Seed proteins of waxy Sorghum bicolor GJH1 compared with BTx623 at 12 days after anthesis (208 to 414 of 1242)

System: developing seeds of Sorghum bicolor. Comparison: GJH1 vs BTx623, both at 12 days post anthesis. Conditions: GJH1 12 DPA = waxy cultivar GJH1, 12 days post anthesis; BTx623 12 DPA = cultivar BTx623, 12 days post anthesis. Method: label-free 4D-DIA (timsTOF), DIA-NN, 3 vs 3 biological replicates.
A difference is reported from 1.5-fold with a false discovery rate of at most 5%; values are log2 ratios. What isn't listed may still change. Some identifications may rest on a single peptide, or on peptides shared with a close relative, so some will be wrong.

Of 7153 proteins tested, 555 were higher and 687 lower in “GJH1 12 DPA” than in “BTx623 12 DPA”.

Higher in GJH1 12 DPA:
* SORBI_3009G101100, CRAL-TRIO domain-containing protein [C5YW82] — +1.8, 3/3 agree
* SORBI_3005G116000, Bifunctional inhibitor/plant lipid transfer protein/seed storage helical domain-containing protein [A0A1B6PRV0] — +1.8, 3/3 agree
* SORBI_3010G246400, Xyloglucan endotransglucosylase/hydrolase [C5Z8T2] — +1.8, 3/3 agree
* SORBI_3004G173600, Thioredoxin domain-containing protein [A0A1Z5RN17] — +1.8, 3/3 agree
* SORBI_3010G104300, SHSP domain-containing protein [C5Z7Y8] — +1.8, 3/3 agree
* SORBI_3008G019700, Uncharacterized protein [C5YQR2] — +1.8, 3/3 agree
* SORBI_3001G349800, Phospholipase D [A0A1B6QMR6] — +1.8, 3/3 agree
* SORBI_3010G023600, VWFA domain-containing protein [C5Z3C8] — +1.7, 3/3 agree
* SORBI_3007G117500, MIR domain-containing protein [C5YKL4] — +1.7, 3/3 agree
* SORBI_3004G221600, Uncharacterized protein [A0A194YR17] — +1.7, 3/3 agree
* SORBI_3006G157900, C2 domain-containing protein [C5YCV8] — +1.7, 3/3 agree
* SORBI_3002G207300, Senescence-associated protein [C5XCZ5] — +1.7, 3/3 agree
* SORBI_3009G070400, Hyaluronan/mRNA-binding protein domain-containing protein [C5YUB1] — +1.7, 3/3 agree
* SORBI_3009G037100, Uncharacterized protein [A0A1Z5R0W2] — +1.7, 3/3 agree
* SORBI_3002G353300, Geranylgeranyl diphosphate synthase [C5XCF6] — +1.7, 3/3 agree
* SORBI_3005G143900, RCC1-like domain-containing protein [C5Y3W1] — +1.7, 3/3 agree
* SORBI_3002G217100, non-specific serine/threonine protein kinase [C5XDR2] — +1.7, 2/2 agree
* SORBI_3005G215400, Bowman-Birk serine protease inhibitors family domain-containing protein [C5Y7Y4] — +1.7, 3/3 agree
* SORBI_3004G111500, Uncharacterized protein [C5XZ48] — +1.7, 3/3 agree
* SORBI_3004G179300, Chloride channel protein [A0A1Z5RNU9] — +1.6, 3/3 agree
* SORBI_3006G275200, CHCH domain-containing protein [C5YB04] — +1.6, 3/3 agree
* SORBI_3010G077000, non-specific serine/threonine protein kinase [A0A194YIY1] — +1.6, 3/3 agree
* SORBI_3001G488000, Uncharacterized protein [C5WVX5] — +1.6, 3/3 agree
* SORBI_3004G314400, UspA domain-containing protein [C5XTI4] — +1.6, 3/3 agree
* SORBI_3007G124100, AP2/ERF domain-containing protein [C5YKT7] — +1.6, 2/2 agree
* SORBI_3003G221800, NADP-dependent oxidoreductase domain-containing protein [C5XR27] — +1.6, 3/3 agree
* SORBI_3002G055700, GH18 domain-containing protein [C5XB39] — +1.6, 3/3 agree
* SORBI_3008G070350, phosphoribosylamine--glycine ligase [A0A1Z5R553] — +1.6, 3/3 agree
* SORBI_3010G136300, Uncharacterized protein [A0A194YJ10] — +1.6, 3/3 agree
* SORBI_3003G241400, Seed maturation protein PM41 [C5XF97] — +1.6, 3/3 agree
* SORBI_3009G239400, Bifunctional inhibitor/plant lipid transfer protein/seed storage helical domain-containing protein [A0A1B6PAD0] — +1.6, 3/3 agree
* SORBI_3002G322500, Late embryogenesis abundant protein LEA-2 subgroup domain-containing protein [C5XA44] — +1.6, 3/3 agree
* SORBI_3004G216600, Glutaredoxin domain-containing protein [C5XXQ2] — +1.6, 3/3 agree
* SORBI_3001G531400, Riboflavin biosynthesis protein PYRD, chloroplastic [C5X102] — +1.5, 3/3 agree
* SORBI_3009G169000, pyruvate decarboxylase [C5YZE5] — +1.5, 3/3 agree
* SORBI_3003G061500, Uncharacterized protein [C5XP75] — +1.5, 3/3 agree
* SORBI_3001G096900, NPH3 domain-containing protein [A0A1Z5S5E0] — +1.5, 3/3 agree
* SORBI_3002G288200, Tail-anchored protein insertion receptor WRB [A0A1B6QDY4] — +1.5, 3/3 agree
* SORBI_3003G437300, Sulfotransferase [A0A1W0W1K8] — +1.5, 3/3 agree
* SORBI_3008G029300, CBS domain-containing protein [A0A1B6PB20] — +1.5, 3/3 agree
* SORBI_3002G153500, Ras-related protein RGP1 [C5X867] — +1.5, 3/3 agree
* SORBI_3004G026200, Uncharacterized protein [C5XTR2] — +1.5, 3/3 agree
* SORBI_3001G215300, Aminotransferase class I/classII large domain-containing protein [A0A1Z5S7A2] — +1.5, 3/3 agree
* SORBI_3006G277600, Peroxidase [C5YB25] — +1.5, 3/3 agree
* SORBI_3006G154300, Alpha-amylase/subtilisin inhibitor [C5YCI1] — +1.5, 3/3 agree
* SORBI_3001G450700, HSF-type DNA-binding domain-containing protein [C5WSM1] — +1.5, 2/2 agree
* SORBI_3006G147900, Uncharacterized protein [C5YCC7] — +1.5, 3/3 agree
* SORBI_3009G016700, Glyceraldehyde-3-phosphate dehydrogenase [A0A1B6P664] — +1.5, 3/3 agree
* SORBI_3001G108200, Uncharacterized protein [C5WM36] — +1.5, 3/3 agree
* SORBI_3001G473200, Bifunctional inhibitor/plant lipid transfer protein/seed storage helical domain-containing protein [C5WUR6] — +1.5, 3/3 agree
* SORBI_3001G174700, beta-aspartyl-peptidase [A0A1Z5S670] — +1.5, 3/3 agree
* SORBI_3010G221800, Phosphoglycerate kinase [A0A194YKQ5] — +1.5, 3/3 agree
* SORBI_3008G013300, Uncharacterized protein [C5YQJ8] — +1.5, 3/3 agree
* SORBI_3005G036800, IQ domain-containing protein IQM3 [C5Y4N2] — +1.5, 3/3 agree
* SORBI_3007G004900, Uncharacterized protein [A0A1B6PEQ2] — +1.5, 3/3 agree
* SORBI_3001G508800, Beta-amylase [C5WYV3] — +1.5, 3/3 agree
* SORBI_3001G022400, Late embryogenesis abundant protein LEA-2 subgroup domain-containing protein [C5WTY0] — +1.4, 3/3 agree
* SORBI_3008G014300, Mitochondrial glycoprotein [C5YQK6] — +1.4, 3/3 agree
* SORBI_3005G024300, Calmodulin-like protein 1 [C5Y416] — +1.4, 3/3 agree
* SORBI_3002G055600, GH18 domain-containing protein [C5XB38] — +1.4, 3/3 agree
* SORBI_3006G160700, Beta-fructofuranosidase [A0A1Z5RE49] — +1.4, 3/3 agree
* SORBI_3001G520500, CS domain-containing protein [C5WZY5] — +1.4, 3/3 agree
* SORBI_3001G136400, Sulfotransferase [C5WPM3] — +1.4, 3/3 agree
* SORBI_3009G215700, Uncharacterized protein [A0A1B6P9Q8] — +1.4, 3/3 agree
* SORBI_3003G432700, non-specific serine/threonine protein kinase [C5XIK1] — +1.4, 3/3 agree
* SORBI_3007G155900, BZIP domain-containing protein [A0A1Z5RA32] — +1.4, 3/3 agree
* SORBI_3005G228000, Charged multivesicular body protein 2a [C5Y8J9] — +1.4, 3/3 agree
* SORBI_3002G160400, Glucose-1-phosphate adenylyltransferase [C5X8X7] — +1.4, 3/3 agree
* SORBI_3004G319300, Fungal lipase-like domain-containing protein [C5XTN1] — +1.3, 2/2 agree
* SORBI_3008G115500, t-SNARE coiled-coil homology domain-containing protein [C5YPA6] — +1.3, 3/3 agree
* SORBI_3003G431900, Uncharacterized protein [A0A1B6Q8B0] — +1.3, 3/3 agree
* SORBI_3004G295400, acetylglutamate kinase [C5XRY3] — +1.3, 3/3 agree
* SORBI_3007G083000, Histone deacetylase interacting domain-containing protein [C5YJ17] — +1.3, 3/3 agree
* SORBI_3005G000800, Uncharacterized protein [C5Y2M2] — +1.3, 2/2 agree
* SORBI_3003G350700, Uncharacterized protein [C5XPN2] — +1.3, 3/3 agree
* SORBI_3001G361600, Protein groES [C5WYR5] — +1.3, 3/3 agree
* SORBI_3004G006100, Cytochrome P450 [A0A1Z5RL36] — +1.3, 3/3 agree
* SORBI_3002G393100, Uncharacterized protein [C5X3D8] — +1.3, 3/3 agree
* SORBI_3005G222200, ATP citrate synthase [C5Y8E8] — +1.3, 3/3 agree
* SORBI_3003G352300, Triosephosphate isomerase [A0A1B6Q6Y7] — +1.3, 3/3 agree
* SORBI_3001G527300, RNA helicase [C5X0W4] — +1.3, 3/3 agree
* SORBI_3010G175800, Glutathione S-transferase [C5Z557] — +1.3, 3/3 agree
* SORBI_3002G042300, Alpha/beta hydrolase fold-3 domain-containing protein [A0A1W0W284] — +1.3, 3/3 agree
* SORBI_3009G005750, Uncharacterized protein [A0A1Z5R1B6] — +1.3, 3/3 agree
* SORBI_3003G293500, Clp R domain-containing protein [A0A1W0VZI3] — +1.3, 3/3 agree
* SORBI_3006G008200, Phosphomannomutase [A0A1B6PJD3] — +1.3, 3/3 agree
* SORBI_3001G498900, Uncharacterized protein [A0A1B6QQF7] — +1.3, 3/3 agree
* SORBI_3009G046600, Stress-related protein [C5Z060] — +1.3, 3/3 agree
* SORBI_3009G139500, Uncharacterized protein [C5YXW5] — +1.3, 3/3 agree
* SORBI_3009G188000, NAD(P)H dehydrogenase (quinone) [A0A1B6P9F4] — +1.3, 3/3 agree
* SORBI_3001G200500, HMA domain-containing protein [C5WWC8] — +1.3, 3/3 agree
* SORBI_3003G124100, Uncharacterized protein [A0A1B6Q2S2] — +1.3, 3/3 agree
* SORBI_3003G104600, NmrA-like domain-containing protein [C5XF10] — +1.3, 3/3 agree
* SORBI_3002G215800, Copper transport protein [A0A1B6QCR4] — +1.2, 3/3 agree
* SORBI_3001G048900, EF-hand domain-containing protein [A0A1B6QHC4] — +1.2, 3/3 agree
* SORBI_3007G030900, RING-type domain-containing protein [C5YMZ0] — +1.2, 3/3 agree
* SORBI_3004G007600, Glycosyltransferase 61 catalytic domain-containing protein [C5XS64] — +1.2, 3/3 agree
* SORBI_3001G400700, Bet v I/Major latex protein domain-containing protein [A0A1B6QNQ4] — +1.2, 3/3 agree
* SORBI_3005G110800, Wound-induced basic protein [C5Y267] — +1.2, 3/3 agree
* SORBI_3009G114400, Nucleolar protein 16 [C5YWW5] — +1.2, 3/3 agree
* SORBI_3003G331700, Thaumatin-like protein [C5XN52] — +1.2, 3/3 agree
* SORBI_3009G149800, Inhibitor I9 domain-containing protein [C5YYN1] — +1.2, 3/3 agree
* SORBI_3007G213400, Uncharacterized protein [A0A1B6PIX1] — +1.2, 3/3 agree

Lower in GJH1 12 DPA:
* SORBI_3009G057200, Uncharacterized protein [A0A1B6P6Z1] — -1.7, 3/3 agree
* SORBI_3010G129300, Peptidase A1 domain-containing protein [A0A194YIU7] — -1.7, 3/3 agree
* SORBI_3009G086100, Peroxidase [C5YV68] — -1.7, 3/3 agree
* SORBI_3005G127000, Uncharacterized protein [A0A1Z5RIE2] — -1.7, 3/3 agree
* SORBI_3003G332401, ADP-ribosylation factor [A0A1W0W048] — -1.7, 2/2 agree
* SORBI_3002G138800, Peptidyl-prolyl cis-trans isomerase [C5X6M4] — -1.7, 3/3 agree
* SORBI_3001G046100, Small ribosomal subunit protein uS5 [C5WW47] — -1.7, 3/3 agree
* Sb2276s002020, FAS1 domain-containing protein [C6JSR9] — -1.7, 3/3 agree
* SORBI_3007G227000, GTP cyclohydrolase II [A0A1Z5RBF2] — -1.7, 3/3 agree
* rps2, Small ribosomal subunit protein uS2c [A1E9R7] — -1.7, 3/3 agree
* SORBI_3007G031600, C3H1-type domain-containing protein [A0A1B6PF96] — -1.7, 2/2 agree
* SORBI_3010G054800, Hydrophobic seed protein domain-containing protein [C5Z4Z5] — -1.7, 3/3 agree
* SORBI_3003G029800, RNA-dependent RNA polymerase [C5XLU8] — -1.7, 2/2 agree
* SORBI_3001G054800, H15 domain-containing protein [A0A1Z5S4I2] — -1.7, 3/3 agree
* SORBI_3001G441600, Protein OBERON 3 [C5WRK9] — -1.7, 2/2 agree
* SORBI_3009G032600, Peroxidase [C5YZI4] — -1.7, 3/3 agree
* SORBI_3009G229700, Photosystem I reaction center subunit VI [C5YVH5] — -1.7, 3/3 agree
* SORBI_3007G096200, Nuclear pore complex protein NUP43 [C5YJW5] — -1.7, 2/2 agree
* SORBI_3006G111100, Bet v I/Major latex protein domain-containing protein [C5YA79] — -1.7, 3/3 agree
* SORBI_3001G189000, Peroxidase [A0A1B6QJR7] — -1.7, 3/3 agree
* SORBI_3006G041000, Enoyl reductase (ER) domain-containing protein [C5YDV5] — -1.7, 3/3 agree
* SORBI_3006G147200, dCTP pyrophosphatase 1 [C5YC31] — -1.7, 3/3 agree
* SORBI_3010G156100, GDSL esterase/lipase [C5Z3Q1] — -1.7, 3/3 agree
* SORBI_3005G071200, Knottin scorpion toxin-like domain-containing protein [A0A1B6PQP7] — -1.6, 3/3 agree
* SORBI_3007G205000, RanBP2-type domain-containing protein [A0A1B6PIW5] — -1.6, 3/3 agree
* SORBI_3002G345400, Knottins-like domain-containing protein [C5XC94] — -1.6, 2/2 agree
* SORBI_3003G010500, non-specific serine/threonine protein kinase [A0A1W0VVD0] — -1.6, 2/2 agree
* SORBI_3006G034300, transketolase [C5YDD1] — -1.6, 3/3 agree
* SORBI_3005G186400, Patatin [C5Y6D9] — -1.6, 3/3 agree
* SORBI_3009G033500, Peroxidase [C5YZJ3] — -1.6, 3/3 agree
* SORBI_3006G173600, Serine racemase [A0A1B6PMH2] — -1.6, 3/3 agree
* SORBI_3010G245800, Peroxidase [C5Z8S7] — -1.6, 3/3 agree
* SORBI_3005G131100, Uncharacterized protein [C5Y379] — -1.6, 2/2 agree
* SORBI_3010G168800, Inositol oxygenase [A0A194YJN7] — -1.6, 3/3 agree
* SORBI_3004G113100, PABS domain-containing protein [C5XZ59] — -1.6, 3/3 agree
* SORBI_3003G106500, Uncharacterized protein [C5XF29] — -1.6, 3/3 agree
* SORBI_3002G164400, Alpha/beta hydrolase fold-3 domain-containing protein [C5X915] — -1.6, 3/3 agree
* SORBI_3003G140600, Peroxidase [C5XI23] — -1.6, 2/2 agree
* SORBI_3005G080800, Knottin scorpion toxin-like domain-containing protein [A0A1B6PQW7] — -1.6, 3/3 agree
* SORBI_3003G023800, Peptide N-acetyl-beta-D-glucosaminyl asparaginase amidase A N-terminal domain-containing protein [C5XL56] — -1.6, 3/3 agree
* SORBI_3004G056900, Chlorophyll a-b binding protein, chloroplastic [C5XW47] — -1.6, 3/3 agree
* SORBI_3001G081800, Uncharacterized protein [C5X053] — -1.6, 3/3 agree
* SORBI_3002G020900, Glycine-rich protein [C5X8P1] — -1.6, 3/3 agree
* SORBI_3008G031000, Non-specific lipid-transfer protein [C5YRL3] — -1.6, 3/3 agree
* SORBI_3002G058000, Thioredoxin [C5XB73] — -1.6, 3/3 agree
* SORBI_3008G182100, Embryo surrounding factor 1 brassicaceae domain-containing protein [A0A1B6PEH7] — -1.6, 3/3 agree
* SORBI_3007G187100, Uncharacterized protein [A0A1Z5RB56] — -1.5, 3/3 agree
* SORBI_3008G167400, Knottin scorpion toxin-like domain-containing protein [A0A1B6PE67] — -1.5, 3/3 agree
* SORBI_3001G396300, CP12 domain-containing protein [C5WMH4] — -1.5, 3/3 agree
* SORBI_3004G333600, Heparanase-like protein 3 [C5XV25] — -1.5, 3/3 agree
* SORBI_3003G430100, Uncharacterized protein [C5XIH4] — -1.5, 3/3 agree
* SORBI_3006G015900, Thaumatin-like protein [A0A1Z5RBM0] — -1.5, 2/2 agree
* SORBI_3008G063500, Photosystem I reaction center subunit N, chloroplastic [A0A1B6PCC8] — -1.5, 3/3 agree
* SORBI_3010G000500, Plastocyanin [C5Z216] — -1.5, 3/3 agree
* SORBI_3001G125900, Lipoxygenase [C5WNU9] — -1.5, 3/3 agree
* SORBI_3003G275300, cytidine deaminase [C5XI87] — -1.5, 3/3 agree
* ycf3, Photosystem I assembly protein Ycf3 [A1E9S5] — -1.5, 3/3 agree
* SORBI_3003G149600, FAD dependent oxidoreductase domain-containing protein [C5XIV6] — -1.5, 3/3 agree
* SORBI_3001G087400, HMA domain-containing protein [C5X0A2] — -1.5, 3/3 agree
* SORBI_3002G109100, Bifunctional inhibitor/plant lipid transfer protein/seed storage helical domain-containing protein [C5X3N5] — -1.5, 3/3 agree
* SORBI_3001G103800, Lecithin-cholesterol acyltransferase-like 1 [A0A1Z5S555] — -1.5, 3/3 agree
* SORBI_3004G042000, FAD/NAD(P)-binding domain-containing protein [C5XUP9] — -1.5, 2/2 agree
* SORBI_3006G031300, Peptidase A1 domain-containing protein [A0A1B6PJU0] — -1.5, 3/3 agree
* SORBI_3004G017900, Uncharacterized protein [C5XT00] — -1.4, 3/3 agree
* SORBI_3001G329800, Allene oxide cyclase, chloroplastic [C5WVL6] — -1.4, 3/3 agree
* SORBI_3009G234600, Chlorophyll a-b binding protein, chloroplastic [C5YVW5] — -1.4, 3/3 agree
* SORBI_3001G411300, Large ribosomal subunit protein uL10c [C5WNM7] — -1.4, 3/3 agree
* SORBI_3003G170300, NADH dehydrogenase [ubiquinone] 1 alpha subcomplex subunit 6 [C5XLB7] — -1.4, 3/3 agree
* SORBI_3003G233100, Glycosyltransferase [C5XEJ2] — -1.4, 3/3 agree
* SORBI_3007G213700, alanine--glyoxylate transaminase [C5YJ49] — -1.4, 3/3 agree
* SORBI_3005G186200, Patatin [C5Y6D5] — -1.4, 3/3 agree
* SORBI_3003G106400, EXPERA domain-containing protein [A0A1B6Q2I5] — -1.4, 2/2 agree
* SORBI_3005G095900, Protein kinase domain-containing protein [C5Y1K7] — -1.4, 2/2 agree
* SORBI_3002G078700, Bifunctional inhibitor/plant lipid transfer protein/seed storage helical domain-containing protein [C5XDD2] — -1.4, 3/3 agree
* SORBI_3004G187200, Peptidase C14 caspase domain-containing protein [C5XVL4] — -1.4, 3/3 agree
* SORBI_3008G079400, glutathione transferase [A0A1Z5R687] — -1.4, 3/3 agree
* SORBI_3001G313700, Uncharacterized protein [A0A1Z5S8R7] — -1.4, 3/3 agree
* SORBI_3003G368800, DUF1618 domain-containing protein [A0A1B6Q771] — -1.4, 2/2 agree
* SORBI_3009G088700, Uncharacterized protein [C5YVA0] — -1.4, 3/3 agree
* SORBI_3007G071500, Photosystem II 10 kDa polypeptide, chloroplastic [C5YIF3] — -1.4, 3/3 agree
* SORBI_3001G451700, Cytochrome P450 [C5WSN1] — -1.4, 2/2 agree
* SORBI_3003G367500, Fructose-1,6-bisphosphatase, cytosolic [A0A1B6Q750] — -1.4, 3/3 agree
* SORBI_3007G209000, Uncharacterized protein [C5YIQ9] — -1.4, 2/2 agree
* SORBI_3006G021600, TPM domain-containing protein [A0A1B6PJK4] — -1.4, 2/2 agree
* SORBI_3004G010300, Phospholipid/glycerol acyltransferase domain-containing protein [C5XS88] — -1.4, 3/3 agree
* SORBI_3009G132600, CW-type domain-containing protein [A0A1Z5R2K1] — -1.4, 3/3 agree
* SORBI_3001G444500, Peroxidase [C5WRN5] — -1.4, 3/3 agree
* SORBI_3002G329600, Uncharacterized protein [C5XAT4] — -1.4, 3/3 agree
* SORBI_3002G297200, BED-type domain-containing protein [C5X8E5] — -1.4, 2/2 agree
* SORBI_3002G333700, Pterin-binding domain-containing protein [C5XAX2] — -1.4, 3/3 agree
* SORBI_3006G185800, Subtilisin-like protease [C5YE56] — -1.4, 3/3 agree
* SORBI_3004G010000, Carboxypeptidase [C5XS84] — -1.4, 3/3 agree
* SORBI_3001G248300, acylaminoacyl-peptidase [A0A1B6QKS0] — -1.4, 3/3 agree
* SORBI_3001G136500, Uncharacterized protein [A0A1B6QIU5] — -1.4, 3/3 agree
* SORBI_3006G161300, Legumain prodomain domain-containing protein [C5YCZ0] — -1.4, 3/3 agree
* SORBI_3004G247400, EF-hand domain-containing protein [C5XZA3] — -1.3, 3/3 agree
* SORBI_3006G146200, Uncharacterized protein [A0A1B6PM07] — -1.3, 3/3 agree
* SORBI_3002G393600, GDSL esterase/lipase [A0A1W0W7H7] — -1.3, 3/3 agree
* SORBI_3004G007500, hydroperoxide dehydratase [A0A1Z5RKJ8] — -1.3, 3/3 agree
* SORBI_3010G228700, Uncharacterized protein [C5Z7U3] — -1.3, 2/2 agree
* psbH, Photosystem II reaction center protein H [A1E9V3] — -1.3, 3/3 agree
* SORBI_3K031800, 3'(2'),5'-bisphosphate nucleotidase [A0A109ND76] — -1.3, 3/3 agree
* psaB, Photosystem I P700 chlorophyll a apoprotein A2 [A1E9S3] — -1.3, 3/3 agree
* SORBI_3001G526600, UBC core domain-containing protein [C5X0V8] — -1.3, 3/3 agree